**Protein abundance in pepper (Capsicum annuum) seedlings (rows 1–210 of 3366)**

Pepper seedlings were grown with or without added selenium, and their proteins were extracted, labelled with tandem mass tags and measured by mass spectrometry. The ranking pools the mock and selenium-treated plants. Selenium is chemically similar to sulfur and can be taken into sulfur metabolism, and at high doses it is toxic to plants.

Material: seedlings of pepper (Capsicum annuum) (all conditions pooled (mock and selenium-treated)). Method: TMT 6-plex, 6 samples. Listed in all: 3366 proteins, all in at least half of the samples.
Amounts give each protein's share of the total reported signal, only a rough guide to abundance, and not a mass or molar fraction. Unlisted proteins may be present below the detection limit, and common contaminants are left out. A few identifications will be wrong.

| rank | gene | protein id | protein name | amount (%) |
| --- | --- | --- | --- | --- |
| 1 | T459_16082 | A0A2G2Z7Q2 | Ribulose bisphosphate carboxylase large chain | 1.2 |
| 2 | T459_25644 | A0A1U8EGL7 | Ribulose bisphosphate carboxylase/oxygenase activase 2, chloroplastic | 0.42 |
| 3 | T459_21042 | A0A2G2Z688 | Phosphoglycerate kinase | 0.39 |
| 4 | T459_31096 | A0A2G2YAT8 | Catalase | 0.37 |
| 5 | LOX | F2YL87 | Lipoxygenase | 0.37 |
| 6 | T459_21553 | A0A1U8E233 | Elongation factor 2 | 0.34 |
| 7 | T459_06863 | A0A1U8FYP5 | Carbonic anhydrase | 0.33 |
| 8 | T459_31028 | A0A2G2YA34 | Glycine cleavage system P protein | 0.33 |
| 9 | T459_27676 | A0A1U8EL92 | 2-methylene-furan-3-one reductase | 0.32 |
| 10 | T459_32464 | A0A1U8E6Q9 | Heat shock 70 kDa protein 7, chloroplastic | 0.31 |
| 11 | T459_02139 | A0A2G3AJ36 | RuBisCO large subunit-binding protein subunit beta, chloroplastic | 0.28 |
| 12 | T459_01827 | A0A2G3AI78 | Calmodulin | 0.28 |
| 13 | T459_07526 | A0A2G2ZTV3 | ATP synthase subunit alpha, chloroplastic | 0.28 |
| 14 | T459_14631 | A0A2G2ZI14 | Transketolase, chloroplastic | 0.26 |
| 15 | atpB | J7H6W5 | ATP synthase subunit beta, chloroplastic | 0.26 |
| 16 | T459_03960 | A0A1U8EZE3 | Photosystem I reaction center subunit N, chloroplastic | 0.26 |
| 17 | T459_17561 | A0A2G2ZC11 | Alpha-mannosidase | 0.25 |
| 18 | T459_03017 | A0A1U8E8L6 | Phosphoglucomutase, cytoplasmic | 0.25 |
| 19 | T459_06219 | A0A1U8FMQ7 | Ferredoxin--NADP reductase, chloroplastic | 0.25 |
| 20 | T459_31090 | A0A2G2YA75 | Glyceraldehyde-3-phosphate dehydrogenase | 0.24 |
| 21 | T459_28668 | A0A1U8EL12 | Elongation factor 1-alpha | 0.24 |
| 22 | T459_21881 | A0A2G2YXY1 | Protein CURVATURE THYLAKOID 1A, chloroplastic | 0.24 |
| 23 | T459_14159 | A0A2G2ZGT7 | Glyceraldehyde-3-phosphate dehydrogenase | 0.23 |
| 24 | NADPH | B9VXZ6 | NAD(P)H:quinone oxidoreductase | 0.22 |
| 25 | T459_05897 | A0A1U8FUP9 | Aminomethyltransferase | 0.22 |
| 26 | T459_16161 | A0A1U8H5Z0 | NAD(P)-binding domain-containing protein | 0.22 |
| 27 | T459_15223 | A0A1U8GR36 | Chaperonin CPN60-2, mitochondrial | 0.22 |
| 28 | T459_10335 | A0A1U8FC10 | Calcium sensing receptor, chloroplastic | 0.21 |
| 29 | T459_20462 | A0A1U8F1N7 | Peroxisomal (S)-2-hydroxy-acid oxidase GLO1 | 0.21 |
| 30 | T459_32863 | A0A2G2Y0K6 | Elongation factor Tu | 0.21 |
| 31 | T459_28778 | A0A1U8EJF5 | 4-hydroxy-3-methylbut-2-en-1-yl diphosphate synthase (Ferredoxin), chloroplastic | 0.2 |
| 32 | T459_24359 | A0A2G2YV42 | Patellin-1 | 0.2 |
| 33 | T459_06519 | A0A2G3AAY2 | Serine hydroxymethyltransferase | 0.2 |
| 34 | T459_00963 | A0A1U8GUA7 | Phosphoribulokinase | 0.19 |
| 35 | T459_05314 | A0A2G3A7L9 | Chlorophyll a-b binding protein, chloroplastic | 0.19 |
| 36 | T459_24646 | A0A2G2YIG2 | Heat shock protein 90-2 | 0.19 |
| 37 | T459_29489 | A0A1U8EX10 | Phosphoglycolate phosphatase 1A, chloroplastic | 0.19 |
| 38 | T459_13444 | A0A2G2ZSR5 | Plastocyanin | 0.19 |
| 39 | T459_22193 | A0A2G2YYV9 | Putative ribose-5-phosphate isomerase 3, chloroplastic | 0.19 |
| 40 | T459_10651 | A0A2G3A2T4 | Calnexin-like protein | 0.19 |
| 41 | T459_06651 | A0A1U8FZN5 | Oxygen-evolving enhancer protein 1, chloroplastic | 0.19 |
| 42 | T459_20316 | A0A2G2Z4B9 | Phosphoenolpyruvate carboxylase 2 | 0.19 |
| 43 | T459_06869 | A0A2G3ABY2 | Formate dehydrogenase, mitochondrial | 0.18 |
| 44 | T459_33160 | A0A1U8EW17 | Elongation factor 1-beta | 0.18 |
| 45 | T459_00523 | A0A2G3AEH8 | Elongation factor G | 0.18 |
| 46 | T459_28933 | A0A2G2YI86 | RuBisCO large subunit-binding protein subunit alpha, chloroplastic | 0.18 |
| 47 | T459_06075 | A0A2G3A9N4 | Catalase | 0.18 |
| 48 | T459_26355 | A0A2G2YNR6 | 5-methyltetrahydropteroyltriglutamate--homocysteine methyltransferase | 0.18 |
| 49 | T459_20256 | A0A2G2Z460 | ATP-dependent zinc metalloprotease FTSH 8, chloroplastic | 0.18 |
| 50 | T459_33015 | A0A2G2Y051 | Presequence protease 1, chloroplastic/mitochondrial | 0.18 |
| 51 | T459_21043 | A0A1U8HDS2 | Phosphoglycerate kinase | 0.17 |
| 52 | T459_09482 | A0A2G2ZZH4 | Heat shock protein 82 | 0.17 |
| 53 | T459_24499 | A0A2G2YVI2 | Adenylate kinase 5, chloroplastic | 0.17 |
| 54 | T459_16228 | A0A1U8GX36 | Protein disulfide-isomerase | 0.17 |
| 55 | T459_16891 | A0A1U8GV91 | Photosystem II 22 kDa protein, chloroplastic | 0.17 |
| 56 | T459_16774 | A0A1U8GVK4 | Photosystem I reaction center subunit II, chloroplastic | 0.17 |
| 57 | T459_27803 | A0A2G2YEZ3 | Putative alanine aminotransferase, mitochondrial | 0.16 |
| 58 | T459_34548 | A0A2G2XVT4 | Protein, chloroplastic | 0.16 |
| 59 | T459_08047 | A0A1U8GCP9 | Cysteine synthase | 0.16 |
| 60 | T459_19647 | A0A2G2Z2N6 | Plasma membrane ATPase | 0.16 |
| 61 | T459_27188 | A0A2G2YDS4 | Alpha-1,4 glucan phosphorylase | 0.16 |
| 62 | T459_19506 | A0A2G2Z212 | Oxygen-evolving enhancer protein 2, chloroplastic | 0.16 |
| 63 | T459_13473 | A0A1U8GAG1 | ATP-dependent zinc metalloprotease FTSH, chloroplastic | 0.16 |
| 64 | T459_17975 | A0A2G2ZD36 | LL-diaminopimelate aminotransferase, chloroplastic | 0.16 |
| 65 | T459_00526 | A0A1U8GC69 | Hsp70-Hsp90 organizing protein 1 | 0.16 |
| 66 | T459_04234 | A0A023JGD7 | Ribulose bisphosphate carboxylase small chain | 0.16 |
| 67 | T459_02058 | A0A2G3AIU3 | 30S ribosomal protein S1, chloroplastic | 0.15 |
| 68 | T459_17973 | A0A1U8HAC6 | Chloroplast stem-loop binding protein of 41 kDa b, chloroplastic | 0.15 |
| 69 | T459_00265 | A0A2G3ADX0 | Puromycin-sensitive aminopeptidase | 0.15 |
| 70 | T459_29070 | A0A2G2Y4H0 | UTP--glucose-1-phosphate uridylyltransferase | 0.15 |
| 71 | T459_26217 | A0A2G2YMX2 | GDSL esterase/lipase CPRD49 | 0.15 |
| 72 | T459_02981 | A0A2G3ALJ3 | Cytochrome f | 0.15 |
| 73 | T459_17447 | A0A2G2ZBY6 | Lipoxygenase | 0.15 |
| 74 | EFTS | A0A2G2Z1J1 | Elongation factor Ts, mitochondrial | 0.15 |
| 75 | T459_33381 | A0A2G2XZ82 | Adenosylhomocysteinase | 0.15 |
| 76 | T459_23373 | A0A2G2YS55 | Chlorophyll a-b binding protein, chloroplastic | 0.14 |
| 77 | T459_23150 | A0A1U8EG73 | Fructose-1,6-bisphosphatase, chloroplastic | 0.14 |
| 78 | T459_20436 | A0A1U8HKG3 | Glucose-1-phosphate adenylyltransferase | 0.14 |
| 79 | ABR1 | A0A075B8I5 | ABA-responsive protein 1 | 0.14 |
| 80 | T459_08652 | A0A2G2ZX64 | Ferredoxin-dependent glutamate synthase, chloroplastic | 0.14 |
| 81 | T459_10684 | A0A2G3A2X5 | Chaperone protein ClpC1, chloroplastic | 0.14 |
| 82 | T459_05887 | A0A1U8FLK7 | Lactoylglutathione lyase | 0.14 |
| 83 | T459_10648 | A0A2G3A2U9 | Ribonuclease | 0.14 |
| 84 | T459_17010 | A0A1U8GUW6 | Glycine cleavage system H protein | 0.14 |
| 85 | T459_15071 | A0A1U8GZ15 | Sedoheptulose-1,7-bisphosphatase, chloroplastic | 0.14 |
| 86 | T459_28370 | A0A1U8ELT5 | ATP synthase subunit d, mitochondrial | 0.14 |
| 87 | T459_20469 | A0A1U8HCD2 | Putative glutathione S-transferase | 0.14 |
| 88 | T459_04265 | A0A2G3A4J5 | Glyceraldehyde-3-phosphate dehydrogenase | 0.14 |
| 89 | T459_32593 | A0A1U8ELM1 | Histidine kinase/HSP90-like ATPase domain-containing protein | 0.14 |
| 90 | T459_10878 | A0A2G3A3G2 | MAR-binding filament-like protein 1-1 | 0.14 |
| 91 | T459_16875 | A0A1U8GVQ2 | Protein disulfide-isomerase | 0.14 |
| 92 | T459_01828 | A0A1U8HA05 | Protein argonaute 9 | 0.13 |
| 93 | T459_29879 | A0A1U8G676 | Betaine aldehyde dehydrogenase, chloroplastic | 0.13 |
| 94 | T459_15259 | A0A1U8GZI9 | Dihydrolipoyl dehydrogenase | 0.13 |
| 95 | BLP5 | S5U252 | ER luminal-binding protein | 0.13 |
| 96 | T459_34867 | A0A2G2XUZ0 | Isocitrate lyase | 0.13 |
| 97 | T459_33859 | A0A1U8DVW7 | 60S ribosomal protein L3 | 0.13 |
| 98 | T459_19908 | A0A2G2Z311 | Linolenate hydroperoxide lyase, chloroplastic | 0.13 |
| 99 | T459_14641 | A0A2G2ZI24 | ATP synthase subunit beta | 0.13 |
| 100 | T459_17239 | A0A2G2ZB01 | Patellin-2 | 0.13 |
| 101 | T459_10669 | A0A2G3A2W4 | Glycine--tRNA ligase | 0.13 |
| 102 | T459_26881 | A0A2G2YCD7 | Putative alpha-xylosidase 2 | 0.13 |
| 103 | T459_07542 | A0A1U8GE96 | 3-ketoacyl-CoA thiolase B, peroxisomal | 0.13 |
| 104 | T459_05525 | A0A2G3A844 | Phosphoribosylformylglycinamidine synthase | 0.13 |
| 105 | T459_10935 | A0A2G3A3L0 | RuBisCO large subunit-binding protein subunit beta, chloroplastic | 0.13 |
| 106 | T459_00229 | A0A2G3ADP6 | Monodehydroascorbate reductase, chloroplastic | 0.13 |
| 107 | T459_24519 | A0A2G2YVK5 | Leucine aminopeptidase, chloroplastic | 0.13 |
| 108 | T459_07040 | A0A2G3ACG7 | Chaperone protein ClpB3, chloroplastic | 0.13 |
| 109 | T459_09845 | A0A2G3A0H6 | Alanine--tRNA ligase | 0.13 |
| 110 | T459_32155 | A0A2G2Y2U0 | Glycerate dehydrogenase HPR, peroxisomal | 0.13 |
| 111 | T459_30561 | A0A1U8EVK6 | Heat shock 70 kDa protein 14 | 0.12 |
| 112 | T459_10267 | A0A1U8G625 | Aldehyde dehydrogenase, mitochondrial | 0.12 |
| 113 | T459_02016 | A0A2G3AIT0 | Peptidyl-prolyl cis-trans isomerase B | 0.12 |
| 114 | T459_24194 | A0A2G2YUJ2 | Lactoylglutathione lyase | 0.12 |
| 115 | T459_12404 | A0A2G2ZPT4 | Fructose-1,6-bisphosphatase, cytosolic | 0.12 |
| 116 | T459_28669 | A0A2G2YHE8 | Elongation factor 1-gamma | 0.12 |
| 117 | T459_12066 | A0A1U8GFK4 | Rieske domain-containing protein | 0.12 |
| 118 | T459_12067 | A0A1U8GF05 | Bifunctional aspartokinase/homoserine dehydrogenase 1, chloroplastic | 0.12 |
| 119 | T459_26575 | A0A2G2YPD3 | Mitochondrial carnitine/acylcarnitine carrier-like protein | 0.12 |
| 120 | T459_02833 | A0A1U8DZQ7 | Glucose-1-phosphate adenylyltransferase | 0.12 |
| 121 | T459_20845 | A0A2G2Z5Q5 | Trigger factor-like protein TIG, Chloroplastic | 0.12 |
| 122 | T459_32168 | A0A2G2Y2U7 | V-type proton ATPase subunit B 1 | 0.12 |
| 123 | T459_29653 | A0A2G2Y675 | Pyruvate kinase | 0.12 |
| 124 | T459_04298 | A0A2G3A4M3 | Photosystem II stability/assembly factor, chloroplastic | 0.12 |
| 125 | T459_18122 | A0A1U8H311 | Cell division cycle protein 48-like protein | 0.12 |
| 126 | T459_07760 | A0A1U8G5S4 | Pathogenesis-related protein STH-21 | 0.12 |
| 127 | T459_21137 | B5LAS7 | Biotin carboxylase, chloroplastic | 0.12 |
| 128 | T459_19321 | A0A2G2Z1D2 | Peroxiredoxin Q, chloroplastic | 0.12 |
| 129 | T459_25172 | A0A1U8EMR2 | Oxygen-dependent coproporphyrinogen-III oxidase, chloroplastic | 0.12 |
| 130 | T459_21257 | A0A2G2YW44 | Isocitrate dehydrogenase | 0.12 |
| 131 | T459_26400 | A0A1U8EIA9 | Alpha-L-arabinofuranosidase 1 | 0.12 |
| 132 | T459_25206 | A0A2G2YK21 | Rhodanese-like domain-containing protein 4, chloroplastic | 0.12 |
| 133 | T459_17522 | A0A1U8HBG0 | Bifunctional glutamate/proline--tRNA ligase | 0.12 |
| 134 | T459_32055 | A0A2G2Y364 | Beta-D-xylosidase 4 | 0.11 |
| 135 | T459_26152 | A0A2G2YMS7 | Peroxiredoxin-2E, chloroplastic | 0.11 |
| 136 | T459_06525 | A0A2G3AAX1 | Organellar oligopeptidase A, chloroplastic/mitochondrial | 0.11 |
| 137 | T459_07792 | A0A1U8G3L8 | Malate dehydrogenase | 0.11 |
| 138 | T459_33300 | A0A1U8ESJ2 | Bet v I/Major latex protein domain-containing protein | 0.11 |
| 139 | T459_09903 | A0A1U8G5P9 | 40S ribosomal protein S3a | 0.11 |
| 140 | T459_19637 | A0A1U8HGQ0 | 10 kDa chaperonin | 0.11 |
| 141 | T459_31038 | A0A1U8EU79 | Eukaryotic initiation factor 4A-11 | 0.11 |
| 142 | T459_14774 | A0A1U8E7W8 | Malic enzyme | 0.11 |
| 143 | T459_31904 | A0A2G2Y3C6 | Heat shock 70 kDa protein, mitochondrial | 0.11 |
| 144 | T459_29172 | A0A1U8EU30 | NADH-ubiquinone oxidoreductase 75 kDa subunit, mitochondrial | 0.11 |
| 145 | T459_18252 | A0A2G2ZDX8 | Heat shock cognate 70 kDa protein | 0.11 |
| 146 | T459_04250 | A0A1U8FN87 | 1-aminocyclopropane-1-carboxylate oxidase | 0.11 |
| 147 | T459_07751 | A0A1U8GCN1 | Major allergen Pru ar 1 | 0.11 |
| 148 | T459_17980 | A0A1U8H3K8 | Lysine--tRNA ligase | 0.11 |
| 149 | T459_00130 | A0A2G3ADI8 | NAD(P)H-quinone oxidoreductase subunit S, chloroplastic | 0.11 |
| 150 | T459_26495 | A0A2G2YP55 | Thioredoxin reductase | 0.11 |
| 151 | T459_15608 | A0A1U8GYL8 | Chlorophyll a-b binding protein, chloroplastic | 0.11 |
| 152 | T459_09358 | A0A2G2ZZ45 | Tripeptidyl-peptidase 2 | 0.11 |
| 153 | T459_24767 | A0A1U8ED05 | Chlorophyll a-b binding protein, chloroplastic | 0.11 |
| 154 | T459_22483 | A0A2G2YPP0 | 1,4-alpha-glucan-branching enzyme 1, chloroplastic/amyloplastic | 0.11 |
| 155 | T459_04259 | A0A2G3A4H8 | Fructose-bisphosphate aldolase | 0.11 |
| 156 | T459_13440 | A0A1U8GAI6 | Thioredoxin-like protein CDSP32, chloroplastic | 0.11 |
| 157 | T459_02614 | A0A2G3AKI6 | Protein transport protein SEC31-like protein B | 0.11 |
| 158 | T459_31376 | A0A1U8F3C9 | Glyoxysomal fatty acid beta-oxidation multifunctional protein MFP-a | 0.11 |
| 159 | T459_08518 | A0A2G2ZWP4 | Clathrin heavy chain | 0.11 |
| 160 | T459_24699 | A0A2G2YIQ9 | C2 NT-type domain-containing protein | 0.11 |
| 161 | T459_22830 | A0A2G2YQU6 | Protein IN2-1-like protein B | 0.11 |
| 162 | T459_16887 | A0A2G2ZAE1 | 40S ribosomal protein S2-1 | 0.11 |
| 163 | T459_18879 | A0A2G2Z009 | NADP-dependent glyceraldehyde-3-phosphate dehydrogenase | 0.11 |
| 164 | T459_15471 | A0A1U8F591 | 2-oxoglutarate dehydrogenase, mitochondrial | 0.1 |
| 165 | T459_32461 | A0A2G2Y1P8 | Coatomer subunit delta | 0.1 |
| 166 | T459_10230 | A0A2G3A1L7 | Plasma membrane ATPase 1 | 0.1 |
| 167 | T459_04694 | A0A1U8FJN4 | Oxygen-evolving enhancer protein 1, chloroplastic | 0.1 |
| 168 | T459_18082 | A0A2G2ZDF3 | 2-carboxy-D-arabinitol-1-phosphatase | 0.1 |
| 169 | T459_33919 | A0A2G2XXN0 | S-adenosylmethionine synthase | 0.1 |
| 170 | T459_16343 | A0A1U8H5G9 | Superoxide dismutase | 0.1 |
| 171 | T459_28151 | A0A2G2YFY5 | Sulfite reductase [ferredoxin], chloroplastic | 0.1 |
| 172 | T459_28685 | A0A1U8EWA6 | Carboxypeptidase | 0.1 |
| 173 | psaB | J7H9I9 | Photosystem I P700 chlorophyll a apoprotein A2 | 0.1 |
| 174 | T459_19966 | A0A2G2Z3B6 | Aconitate hydratase, cytoplasmic | 0.1 |
| 175 | T459_31791 | A0A2G2Y3Z8 | 4-hydroxy-3-methylbut-2-enyl diphosphate reductase | 0.1 |
| 176 | T459_05312 | A0A1U8FAB3 | Chlorophyll a-b binding protein, chloroplastic | 0.1 |
| 177 | T459_05388 | A0A2G3A7P9 | Complex I intermediate-associated protein 30 | 0.1 |
| 178 | T459_08768 | A0A1U8GBH5 | Peptidyl-prolyl cis-trans isomerase CYP37, chloroplastic | 0.1 |
| 179 | T459_12491 | A0A2G2ZPY9 | Putative ATP synthase 24 kDa subunit, mitochondrial | 0.1 |
| 180 | T459_13407 | A0A1U8GAJ4 | Endoplasmin-like protein | 0.1 |
| 181 | T459_07508 | A0A2G2ZTV6 | Pleiotropic drug resistance protein 1 | 0.1 |
| 182 | T459_27784 | A0A2G2YEX8 | Alpha-glucan water dikinase, chloroplastic | 0.1 |
| 183 | T459_18359 | A0A1U8H2D5 | 70 kDa peptidyl-prolyl isomerase | 0.1 |
| 184 | T459_28775 | A0A1U8ELG6 | Uncharacterized protein | 0.099 |
| 185 | T459_05698 | A0A1U8FL37 | Enoyl reductase (ER) domain-containing protein | 0.098 |
| 186 | T459_18468 | A0A1U8HAK9 | Succinate--CoA ligase | 0.098 |
| 187 | T459_31337 | A0A2G2YAX9 | Serine--glyoxylate aminotransferase | 0.098 |
| 188 | T459_29282 | A0A2G2Y519 | Glutamate decarboxylase | 0.098 |
| 189 | T459_24397 | A0A1U8E900 | 20 kDa chaperonin, chloroplastic | 0.098 |
| 190 | T459_24308 | A0A1U8E1T5 | Putative mitochondrial-processing peptidase subunit alpha-1 | 0.097 |
| 191 | T459_31777 | A0A1U8DZV9 | 9-divinyl ether synthase | 0.097 |
| 192 | T459_03488 | A0A2G3AN00 | Cysteine synthase | 0.097 |
| 193 | T459_26916 | A0A1U8F1N4 | 6-phosphogluconate dehydrogenase, decarboxylating | 0.096 |
| 194 | T459_27492 | A0A1U8EUA7 | Pyruvate dehydrogenase E1 component subunit alpha | 0.096 |
| 195 | T459_31834 | A0A1U8ESC0 | Malate dehydrogenase | 0.096 |
| 196 | T459_20336 | A0A2G2Z4D9 | Ketol-acid reductoisomerase, chloroplastic | 0.096 |
| 197 | T459_17256 | A0A1U8FAN4 | V-type proton ATPase catalytic subunit A | 0.095 |
| 198 | T459_17755 | A0A1U8HB03 | Betaine aldehyde dehydrogenase, chloroplastic | 0.094 |
| 199 | T459_13324 | A0A2G2ZSF0 | Coatomer subunit alpha | 0.094 |
| 200 | T459_07885 | A0A1U8G5F8 | GDP-mannose 3,5-epimerase 1 | 0.093 |
| 201 | T459_03397 | A0A1U8EJ06 | 2-Cys peroxiredoxin BAS1, chloroplastic | 0.093 |
| 202 | T459_12111 | A0A1U8GM17 | Actin-3 | 0.092 |
| 203 | T459_14083 | A0A1U8F4J3 | Transaldolase 2 | 0.092 |
| 204 | T459_06588 | A0A1U8FP13 | Subtilisin-like protease SBT1.6 | 0.092 |
| 205 | T459_02126 | A0A2G3AJ33 | ATP-citrate synthase beta chain protein 1 | 0.091 |
| 206 | T459_21468 | A0A1U8DRU2 | Aspartate aminotransferase | 0.091 |
| 207 | T459_19505 | A0A1U8HA96 | 2,3-bisphosphoglycerate-independent phosphoglycerate mutase | 0.091 |
| 208 | T459_13912 | A0A1U8GLV8 | Heat shock cognate 70 kDa protein | 0.091 |
| 209 | T459_21251 | A0A1U8HMF6 | Mitochondrial dicarboxylate/tricarboxylate transporter DTC | 0.09 |
| 210 | T459_10363 | A0A1U8G5J6 | Chaperone protein ClpB1 | 0.09 |

The most abundant proteins are those of photosynthetic tissue: RuBisCO large chain and its activase, Calvin cycle enzymes such as phosphoglycerate kinase, transketolase and phosphoribulokinase, and thylakoid components such as ATP synthase, plastocyanin and the oxygen-evolving enhancer protein. Photorespiration is also well represented, with the glycine cleavage P protein, aminomethyltransferase, serine hydroxymethyltransferase, peroxisomal glycolate oxidase, phosphoglycolate phosphatase and catalase all ranking high.